## CDE1-binding protein CDEBP (Cdebp), Mus musculus

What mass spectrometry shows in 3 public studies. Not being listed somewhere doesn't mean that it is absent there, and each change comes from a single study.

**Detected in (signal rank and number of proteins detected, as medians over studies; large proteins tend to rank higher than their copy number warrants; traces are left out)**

  pulmonary artery smooth muscle cells; #1100 of 2200 (1 study)
  posterior presomitic mesoderm; #4000 of 7400 (1 study)
  anterior presomitic mesoderm; #4200 of 7500 (1 study)
  somites; #4200 of 7500 (1 study)
  fibroblasts; #4900 of 7900 (1 study)